== Candida albicans SSC1 – Heat shock protein SSC1, mitochondrial [P83784] ==

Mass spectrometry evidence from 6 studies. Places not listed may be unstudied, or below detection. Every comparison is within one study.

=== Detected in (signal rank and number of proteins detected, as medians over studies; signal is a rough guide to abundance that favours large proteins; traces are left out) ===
* cultured cells [no. 41 of 3600 (3 studies, 34 to 120)]
* bone marrow-derived macrophages (Mus musculus with Candida albicans) [no. 160 of 9300 (1 study)]

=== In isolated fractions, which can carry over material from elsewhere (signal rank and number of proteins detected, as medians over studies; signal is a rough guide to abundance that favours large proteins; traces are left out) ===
* cultured cells, mitochondria [no. 4 of 2000 (1 study)]
* biofilm, extracellular vesicles [no. 24 of 400 (1 study)]

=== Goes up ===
* YNB-NAG vs YNB minimal medium — Candida albicans SC5314 cells — 1.6× (n=4)